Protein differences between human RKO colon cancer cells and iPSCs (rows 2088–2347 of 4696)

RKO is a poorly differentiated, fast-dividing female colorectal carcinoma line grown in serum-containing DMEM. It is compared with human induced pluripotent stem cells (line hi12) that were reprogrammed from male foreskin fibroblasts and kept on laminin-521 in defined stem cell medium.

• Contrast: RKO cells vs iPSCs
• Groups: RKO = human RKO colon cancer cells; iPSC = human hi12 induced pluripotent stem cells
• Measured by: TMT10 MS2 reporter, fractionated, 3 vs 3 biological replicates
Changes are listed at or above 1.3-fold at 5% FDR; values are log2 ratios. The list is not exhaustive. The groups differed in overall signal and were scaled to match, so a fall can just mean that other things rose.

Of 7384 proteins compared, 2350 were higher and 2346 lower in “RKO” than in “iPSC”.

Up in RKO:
symbol	description	log2 ratio
ZBTB11	Zinc finger and BTB domain-containing protein 11	+1.0
PRXL2A	Peroxiredoxin-like 2A	+1.0
FXN	Frataxin, mitochondrial	+1.0
COLGALT1	Procollagen galactosyltransferase 1	+1.0
TRIM56	E3 ubiquitin-protein ligase TRIM56	+1.0
ACBD6	Acyl-CoA-binding domain-containing protein 6	+1.0
SNX16	Sorting nexin-16	+1.0
GNG12	Guanine nucleotide-binding protein G(I)/G(S)/G(O) subunit gamma-12	+1.0
XPOT	Exportin-T	+1.0
SGTB	Small glutamine-rich tetratricopeptide repeat-containing protein beta	+1.0
TOR1AIP1	Torsin-1A-interacting protein 1	+1.0
APOOL	MICOS complex subunit MIC27	+1.0
STRBP	Spermatid perinuclear RNA-binding protein	+1.0
PDAP1	28 kDa heat- and acid-stable phosphoprotein	+1.0
DOCK5	Dedicator of cytokinesis protein 5	+1.0
STEAP3	Metalloreductase STEAP3	+1.0
ARF1/ARF3	ADP-ribosylation factor 1	+1.0
ITCH	E3 ubiquitin-protein ligase Itchy homolog	+1.0
LRRC8E	Volume-regulated anion channel subunit LRRC8E	+1.0
CLIC1	Chloride intracellular channel protein 1	+1.0
PDRG1	p53 and DNA damage-regulated protein 1	+1.0
GCFC2	Intron Large complex component GCFC2	+1.0
ANKMY2	Ankyrin repeat and MYND domain-containing protein 2	+1.0
ANAPC2	Anaphase-promoting complex subunit 2	+1.0
PPP1R7	Protein phosphatase 1 regulatory subunit 7	+1.0
PRPF18	Pre-mRNA-splicing factor 18	+1.0
RIC8A	Chaperone Ric-8A	+1.0
ATP7A	Copper-transporting ATPase 1	+1.0
GMPR	GMP reductase 1	+1.0
NUDT5	ADP-sugar pyrophosphatase	+1.0
MTPN	Myotrophin	+1.0
BLMH	Bleomycin hydrolase	+1.0
RSPRY1	RING finger and SPRY domain-containing protein 1	+1.0
MARK3	MAP/microtubule affinity-regulating kinase 3	+1.0
NAA10	N-alpha-acetyltransferase 10	+1.0
TSTD1	Thiosulfate:glutathione sulfurtransferase	+1.0
SPTBN2	Spectrin beta chain, non-erythrocytic 2	+1.0
VCPIP1	Deubiquitinating protein VCPIP1	+0.9
UBA1	Ubiquitin-like modifier-activating enzyme 1	+0.9
FYCO1	FYVE and coiled-coil domain-containing protein 1	+0.9
HLA-C	HLA class I histocompatibility antigen, C alpha chain	+0.9
SHCBP1	SHC SH2 domain-binding protein 1	+0.9
DHX38	Pre-mRNA-splicing factor ATP-dependent RNA helicase PRP16	+0.9
BCAP31	B-cell receptor-associated protein 31	+0.9
HMGB1/HMGB1P1	High mobility group protein B1	+0.9
ENTPD5	Nucleoside diphosphate phosphatase ENTPD5	+0.9
LUM	Lumican	+0.9
RAP2C	Ras-related protein Rap-2c	+0.9
PMPCA	Mitochondrial-processing peptidase subunit alpha	+0.9
SH3RF1	E3 ubiquitin-protein ligase SH3RF1	+0.9
PDK2	[Pyruvate dehydrogenase (acetyl-transferring)] kinase isozyme 2, mitochondrial	+0.9
ANXA4	Annexin A4	+0.9
HSCB	Iron-sulfur cluster co-chaperone protein HscB	+0.9
PRMT1	Protein arginine N-methyltransferase 1	+0.9
RAB3GAP1	Rab3 GTPase-activating protein catalytic subunit	+0.9
CNNM4	Metal transporter CNNM4	+0.9
COPS7A	COP9 signalosome complex subunit 7a	+0.9
SHKBP1	SH3KBP1-binding protein 1	+0.9
ANXA5	Annexin A5	+0.9
THOC3	THO complex subunit 3	+0.9
COX7C	Cytochrome c oxidase subunit 7C, mitochondrial	+0.9
STK17B	Serine/threonine-protein kinase 17B	+0.9
TMEM65	Transmembrane protein 65	+0.9
BCCIP	BRCA2 and CDKN1A-interacting protein	+0.9
DERL1	Derlin-1	+0.9
MAIP1	m-AAA protease-interacting protein 1, mitochondrial	+0.9
PRKAA1	5'-AMP-activated protein kinase catalytic subunit alpha-1	+0.9
CSNK1A1/CSNK1A1L	Casein kinase I isoform alpha	+0.9
CS	Citrate synthase, mitochondrial	+0.9
HACD2	Very-long-chain (3R)-3-hydroxyacyl-CoA dehydratase 2	+0.9
MAPK9	Mitogen-activated protein kinase 9	+0.9
RING1	E3 ubiquitin-protein ligase RING1	+0.9
SLC38A5	Sodium-coupled neutral amino acid transporter 5	+0.9
NFKBIB	NF-kappa-B inhibitor beta	+0.9
DCTD	Deoxycytidylate deaminase	+0.9
GDF15	Growth/differentiation factor 15	+0.9
YRDC	Threonylcarbamoyl-AMP synthase	+0.9
HPDL	4-hydroxyphenylpyruvate dioxygenase-like protein	+0.9
CDKN2AIP	CDKN2A-interacting protein	+0.9
ABCC1	Multidrug resistance-associated protein 1	+0.9
NME2	Nucleoside diphosphate kinase B	+0.9
CYLD	Ubiquitin carboxyl-terminal hydrolase CYLD	+0.9
TRIM32	E3 ubiquitin-protein ligase TRIM32	+0.9
JMJD4	2-oxoglutarate and iron-dependent oxygenase JMJD4	+0.9
SAAL1	Protein SAAL1	+0.9
URB1	Nucleolar pre-ribosomal-associated protein 1	+0.9
E2F4	Transcription factor E2F4	+0.9
TBC1D2B	TBC1 domain family member 2B	+0.9
AASDHPPT	L-aminoadipate-semialdehyde dehydrogenase-phosphopantetheinyl transferase	+0.9
ANAPC4	Anaphase-promoting complex subunit 4	+0.9
ANKRD50	Ankyrin repeat domain-containing protein 50	+0.9
NDFIP2	NEDD4 family-interacting protein 2	+0.9
PKM	Pyruvate kinase PKM	+0.9
NIT2	Omega-amidase NIT2	+0.9
LYN	Tyrosine-protein kinase Lyn	+0.9
PREPL	Prolyl endopeptidase-like	+0.9
NDUFAF1	Complex I intermediate-associated protein 30, mitochondrial	+0.9
EHD1	EH domain-containing protein 1	+0.9
ATP6V1C1	V-type proton ATPase subunit C 1	+0.9
STIM1	Stromal interaction molecule 1	+0.9
SRSF8	Serine/arginine-rich splicing factor 8	+0.9
OGFR	Opioid growth factor receptor	+0.9
ACSL4	Long-chain-fatty-acid--CoA ligase 4	+0.9
WDR76	WD repeat-containing protein 76	+0.9
CTSA	Lysosomal protective protein	+0.9
UBAP1	Ubiquitin-associated protein 1	+0.9
FBXL6	F-box/LRR-repeat protein 6	+0.9
CYB5R4	Cytochrome b5 reductase 4	+0.9
GNL1	Guanine nucleotide-binding protein-like 1	+0.9
DYNC1I2	Cytoplasmic dynein 1 intermediate chain 2	+0.9
PARP9	Protein mono-ADP-ribosyltransferase PARP9	+0.9
COA6	Cytochrome c oxidase assembly factor 6 homolog	+0.9
TRIM25	E3 ubiquitin/ISG15 ligase TRIM25	+0.9
ISY1	Pre-mRNA-splicing factor ISY1 homolog	+0.9
H1-4	Histone H1.4	+0.9
ETFDH	Electron transfer flavoprotein-ubiquinone oxidoreductase, mitochondrial	+0.9
BCL7C	B-cell CLL/lymphoma 7 protein family member C	+0.9
NMNAT1	Nicotinamide/nicotinic acid mononucleotide adenylyltransferase 1	+0.9
ACOT1/ACOT2	Acyl-coenzyme A thioesterase 1	+0.9
RMC1	Regulator of MON1-CCZ1 complex	+0.9
AMOT	Angiomotin	+0.9
DLC1	Rho GTPase-activating protein 7	+0.9
CBLB	E3 ubiquitin-protein ligase CBL-B	+0.9
GNAS	Guanine nucleotide-binding protein G(s) subunit alpha isoforms short	+0.9
MICU1	Calcium uptake protein 1, mitochondrial	+0.9
FKBP15	FK506-binding protein 15	+0.9
RHBDD2	Rhomboid domain-containing protein 2	+0.9
GIPC1	PDZ domain-containing protein GIPC1	+0.9
MSANTD7	Myb/SANT-like DNA-binding domain-containing protein 7	+0.9
PCTP	Phosphatidylcholine transfer protein	+0.9

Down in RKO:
symbol	name	log2 ratio
LZTS2	Leucine zipper putative tumor suppressor 2	-1.1
USF1	Upstream stimulatory factor 1	-1.1
IRS1	Insulin receptor substrate 1	-1.1
NOP53	Ribosome biogenesis protein NOP53	-1.1
VGLL4	Transcription cofactor vestigial-like protein 4	-1.1
IBA57	Iron-sulfur cluster assembly factor IBA57, mitochondrial	-1.1
CRABP2	Cellular retinoic acid-binding protein 2	-1.1
NFE2L1	Endoplasmic reticulum membrane sensor NFE2L1	-1.1
RHBDF2	Inactive rhomboid protein 2	-1.1
SQLE	Squalene monooxygenase	-1.1
MAPK7	Mitogen-activated protein kinase 7	-1.1
SELENOH	Selenoprotein H	-1.1
NUCB1	Nucleobindin-1	-1.1
CCNH	Cyclin-H	-1.1
NFYB	Nuclear transcription factor Y subunit beta	-1.1
MSH6	DNA mismatch repair protein Msh6	-1.1
GLUL	Glutamine synthetase	-1.1
COL6A3	Collagen alpha-3(VI) chain	-1.1
PPP2R3B	Serine/threonine-protein phosphatase 2A regulatory subunit B'' subunit beta	-1.1
PLXNA1	Plexin-A1	-1.1
POLD3	DNA polymerase delta subunit 3	-1.1
COL1A1	Collagen alpha-1(I) chain	-1.1
ERP29	Endoplasmic reticulum resident protein 29	-1.1
KPNA2	Importin subunit alpha-1	-1.1
JADE2	E3 ubiquitin-protein ligase Jade-2	-1.1
DCAF15	DDB1- and CUL4-associated factor 15	-1.1
ZNF787	Zinc finger protein 787	-1.1
TRO	Trophinin	-1.1
OXNAD1	Oxidoreductase NAD-binding domain-containing protein 1	-1.0
NCAM1	Neural cell adhesion molecule 1	-1.0
ISOC2	Isochorismatase domain-containing protein 2	-1.0
KRT18	Keratin, type I cytoskeletal 18	-1.0
DBN1	Drebrin	-1.0
DTL	Denticleless protein homolog	-1.0
SLC7A5	Large neutral amino acids transporter small subunit 1	-1.0
LIMK2	LIM domain kinase 2	-1.0
BUB1B	Mitotic checkpoint serine/threonine-protein kinase BUB1 beta	-1.0
PLD2	Phospholipase D2	-1.0
AAAS	Aladin	-1.0
EIF4EBP2	Eukaryotic translation initiation factor 4E-binding protein 2	-1.0
SLC16A1	Monocarboxylate transporter 1	-1.0
NASP	Nuclear autoantigenic sperm protein	-1.0
USO1	General vesicular transport factor p115	-1.0
MTMR9	Myotubularin-related protein 9	-1.0
ZNF48	Zinc finger protein 48	-1.0
MID1IP1	Mid1-interacting protein 1	-1.0
PLCD1	1-phosphatidylinositol 4,5-bisphosphate phosphodiesterase delta-1	-1.0
NHSL1	NHS-like protein 1	-1.0
HK1	Hexokinase-1	-1.0
MAP3K4	Mitogen-activated protein kinase kinase kinase 4	-1.0
RAI14	Ankycorbin	-1.0
PRDM11	PR domain-containing protein 11	-1.0
BRD3	Bromodomain-containing protein 3	-1.0
FKRP	Ribitol 5-phosphate transferase FKRP	-1.0
MEX3A	RNA-binding protein MEX3A	-1.0
ZFC3H1	Zinc finger C3H1 domain-containing protein	-1.0
FAM8A1	Protein FAM8A1	-1.0
TM9SF4	Transmembrane 9 superfamily member 4	-1.0
TMEM126A	Transmembrane protein 126A	-1.0
RIF1	Telomere-associated protein RIF1	-1.0
LLGL1	Lethal(2) giant larvae protein homolog 1	-1.0
TRAPPC13	Trafficking protein particle complex subunit 13	-1.0
CDKN2AIPNL	CDKN2AIP N-terminal-like protein	-1.0
TEAD1/TEAD4/TEAD3	Transcriptional enhancer factor TEF-1	-1.0
SPECC1L	Cytospin-A	-1.0
SLC67A1	Solute carrier family 67 member A1	-1.0
LPP	Lipoma-preferred partner	-1.0
PFKL	ATP-dependent 6-phosphofructokinase, liver type	-1.0
DLG3	Disks large homolog 3	-1.0
SULF2	Extracellular sulfatase Sulf-2	-1.0
PARD6G	Partitioning defective 6 homolog gamma	-1.0
MTR	Methionine synthase	-1.0
DLGAP4	Disks large-associated protein 4	-1.0
DIP2C	Disco-interacting protein 2 homolog C	-1.0
YWHAH	14-3-3 protein eta	-1.0
B4GAT1	Beta-1,4-glucuronyltransferase 1	-1.0
SUMO2	Small ubiquitin-related modifier 2	-1.0
SEC11A	Signal peptidase complex catalytic subunit SEC11A	-1.0
ITGAV	Integrin alpha-V	-1.0
HELLS	Lymphoid-specific helicase	-1.0
RECQL5	ATP-dependent DNA helicase Q5	-1.0
CARS		-1.0
SMAP	Small acidic protein	-1.0
DALRD3	DALR anticodon-binding domain-containing protein 3	-1.0
XRCC1	DNA repair protein XRCC1	-1.0
ADA	Adenosine deaminase	-1.0
FUS	RNA-binding protein FUS	-1.0
AURKB	Aurora kinase B	-1.0
GGA2	ADP-ribosylation factor-binding protein GGA2	-1.0
MAGED1	Melanoma-associated antigen D1	-1.0
PBRM1	Protein polybromo-1	-1.0
DHRS3	Short-chain dehydrogenase/reductase 3	-1.0
ACLY	ATP-citrate synthase	-1.0
KIAA0319L	Dyslexia-associated protein KIAA0319-like protein	-1.0
DVL3	Segment polarity protein dishevelled homolog DVL-3	-1.0
ZFAND5	AN1-type zinc finger protein 5	-1.0
NUCKS1	Nuclear ubiquitous casein and cyclin-dependent kinase substrate 1	-1.0
ZNF143	Zinc finger protein 143	-1.0
DAAM1	Disheveled-associated activator of morphogenesis 1	-1.0
IGF2R	Cation-independent mannose-6-phosphate receptor	-1.0
MANBA	Beta-mannosidase	-1.0
TMSB10	Thymosin beta-10	-1.0
DIAPH3	Protein diaphanous homolog 3	-1.0
YTHDC2	3'-5' RNA helicase YTHDC2	-1.0
GPATCH1	G patch domain-containing protein 1	-1.0
MRPS34	Small ribosomal subunit protein mS34	-1.0
TMA16	Translation machinery-associated protein 16	-1.0
CA9	Carbonic anhydrase 9	-1.0
DNAL1	Dynein axonemal light chain 1	-1.0
GPX8	Probable glutathione peroxidase 8	-1.0
EIF2AK3	Eukaryotic translation initiation factor 2-alpha kinase 3	-1.0
SPECC1	Cytospin-B	-1.0
VAT1	Synaptic vesicle membrane protein VAT-1 homolog	-1.0
TTC39C	Tetratricopeptide repeat protein 39C	-1.0
NUF2	Kinetochore protein Nuf2	-1.0
MMADHC	Cobalamin trafficking protein CblD	-1.0
PREB	Guanine nucleotide-exchange factor SEC12	-1.0
GIPC2	PDZ domain-containing protein GIPC2	-1.0
ZNF691	Zinc finger protein 691	-1.0
RAB5A	Ras-related protein Rab-5A	-1.0
COL4A2	Collagen alpha-2(IV) chain	-1.0
SPATA13	Spermatogenesis-associated protein 13	-1.0
CAMKK1	Calcium/calmodulin-dependent protein kinase kinase 1	-1.0
ALDH6A1	Methylmalonate-semialdehyde/malonate-semialdehyde dehydrogenase [acylating], mitochondrial	-1.0
TRIM28	Transcription intermediary factor 1-beta	-1.0
ZFP64	Zinc finger protein 64	-1.0
MYADM	Myeloid-associated differentiation marker	-1.0
GTPBP1	GTP-binding protein 1	-1.0
PGRMC1	Membrane-associated progesterone receptor component 1	-1.0
PPM1H	Protein phosphatase 1H	-1.0